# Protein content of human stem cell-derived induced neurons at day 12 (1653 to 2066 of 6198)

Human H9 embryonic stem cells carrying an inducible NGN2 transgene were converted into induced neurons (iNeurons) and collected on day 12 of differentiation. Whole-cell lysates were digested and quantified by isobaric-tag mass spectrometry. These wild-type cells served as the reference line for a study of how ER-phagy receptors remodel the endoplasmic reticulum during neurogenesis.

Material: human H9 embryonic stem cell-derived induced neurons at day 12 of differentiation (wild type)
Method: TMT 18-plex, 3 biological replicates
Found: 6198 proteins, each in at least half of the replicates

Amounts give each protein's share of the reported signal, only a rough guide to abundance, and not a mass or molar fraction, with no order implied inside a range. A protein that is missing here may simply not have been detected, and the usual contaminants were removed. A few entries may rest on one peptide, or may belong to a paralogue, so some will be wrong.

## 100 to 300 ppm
ACBD3
ACSL3
ACTR10
ACY1
AFTPH
AGPS
AIMP2
AKT3
ALDH1B1
ALDH1L2
AMPH
ANKMY2
ANP32E
ANTXR2
ANXA2
ANXA7
AP4E1
ARHGAP1
ARHGAP17
ARHGAP5
ARHGEF12
ARMC6
ASAH1
ASPH
ASRGL1
ATG2B
ATP11C
ATP2A2
ATP2B1
ATP5PB
ATP6V1B2
ATP6V1E1
ATXN10
ATXN2L
BPHL
BPNT1
BRD1
BTAF1
BTF3
BTF3L4
BZW2
C1QBP
CACYBP
CAMLG
CAND2
CCM2
CDC27
CEND1
CHD1L
CHMP2B
CIAPIN1
CIZ1
CLUH
CMIP
CMTR1
COG1
COG3
COMMD3
COPE
COPS2
COPS5
CORO1A
CORO2A
CPNE3
CPSF2
CRYZ
CSNK1A1
CTCF
CUL4A
CYB5B
DACH1
DAZAP1
DBNL
DCAF1
DCHS1
DDAH1
DDX6
DFFA
DGUOK
DIS3L2
DLG1
DLG3
DLG4
DLST
DNAJB11
DNAJC2
DNMT3A
DOCK1
DPP6
DTYMK
DYNC1I2
DYNC2H1
EFL1
EFNB2
EIF2AK2
EIF3L
ELAC2
ELAVL3
ELFN1
ELOC
EML1
ENAH
ENY2
EPB41L4B
ERLIN2
ERO1A
EXOC8
FAF1
FAM120B
FAM91A1
FKBP10
FKBP7
FLII
FMN2
FRMD4A
FUCA2
FYTTD1
GET3
GFM1
GFM2
GGA1
GGCT
GLS
GNE
GNG2
GNPDA1
GOLGA3
GPD1L
GPHN
GPI
GPX1
GSN
GSS
GTF2F1
GTF3C3
GUSB
GYG1
H1-10
H1-3
H2AC18
HADH
HDAC2
HDGFL3
HDHD2
HDHD3
HEATR5B
HECTD1
HECTD4
HELLS
HERC2
HIP1
HNRNPA0
HNRNPA1
IDE
IFT27
IGBP1
IGSF3
ILVBL
IST1
ITGAV
KATNB1
KDM5B
KDSR
KIAA1143
KIF11
KIF21A
KMT2A
KNOP1
KPNA6
LCMT1
LDHA
LIG4
LIN7A
LRRC8A
LSAMP
LSS
MAD1L1
MAGI1
MALT1
MAP1LC3B2
MAP4K5
MAPK3
MAPK8IP1
MAPK8IP3
MCTS1
MDC1
MED4
MFAP1
MGST3
MIB1
MMAB
MORC2
MORC3
MPHOSPH10
MPST
MRPL1
MRPL21
MRPS15
MRPS22
MRPS27
MRPS30
MRPS35
MRTFB
MTHFD1L
MTR
MTX2
MYCBP2
MYO9B
NAA35
NAA50
NAGLU
NAMPT
NAPB
NAPG
NAT10
NAV2
NBAS
NBEA
NBN
NCAPH
NCOA6
NCOR1
NDUFA4
NDUFA9
NDUFV3
NECAP1
NELFE
NEO1
NIT2
NKRF
NLE1
NOC2L
NOL10
NOPCHAP1
NOSIP
NOTCH1
NRXN1
NSD2
NUDT1
NUDT9
NUP153
NUP188
NUP214
NUP43
NUP54
NUP98
PAF1
PAPOLA
PARP4
PAXBP1
PDCD5
PDLIM1
PDLIM3
PDLIM5
PDS5A
PFKL
PGAP1
PHF5A
PI4KB
PIK3C2A
PIK3C3
PIK3R4
PJA2
PLCL1
PLEKHG2
PMVK
PNO1
PNPT1
POGLUT1
POLDIP3
POLR3A
PPAT
PPM1A
PPP1CB
PPP1R11
PPP1R8
PPP4R3A
PPWD1
PRDX5
PRKAA1
PRKAB1
PRKRA
PRMT1
PRMT5
PRPF4
PRPSAP1
PSD3
PSMB7
PSMD10
PSMD12
PSMD7
PTK7
PTPN12
PTPRS
PUF60
PUM3
PUS7
PXN
PYGL
PYM1
RAB10
RAI1
RBBP5
RBPJ
RCN2
RCOR3
RELCH
RIC8A
RNF40
ROBO1
ROBO2
RPL7A
RPL8
RPLP2
RPN2
RPRD2
RPS10P5
RPS25
RPS4X
RPS6KA1
RPS8
RPSA
RTF1
RTN4RL2
SARAF
SART1
SCAMP1
SEC22B
SEC23IP
SEC61A1
SENP3
SF1
SFSWAP
SGSH
SH3BGRL
SKP1
SLAIN2
SLC25A12
SLC25A5
SLC2A1
SLC4A1AP
SLC4A8
SLC9A1
SLIRP
SLMAP
SMYD2
SNCA
SNTB2
SNX1
SORBS1
SP4
SPAG7
SPINDOC
SRA1
SRGAP3
SRI
SRPK1
SRSF9
SSBP1
STAM2
STAT1
STK3
SUCLA2
SVIL
SWAP70
SYAP1
SYNJ2BP
SYVN1
TCF12
TCF25
TDP1
TGFBRAP1
THBS3
TIGAR
TIMM21
TKFC
TMEM160
TMEM43
TNRC6B
TOMM40
TOPBP1
TOX4
TP53RK
TPT1
TRAP1
TRIM44
TRIM71
TSC2
TUBG2
TXLNG
TXN
UBE2K
UBE2L6
UBE2S
UBE2V1
UBQLN4
UBR5
UCHL3
UTP15
UTP20
VAPA
VDAC2
VIRMA
VPS36
VPS45
VPS53
VPS8
VRK1
WAPL
XPNPEP1
ZMYM2
ZNF385A
ZNF451
ZNF830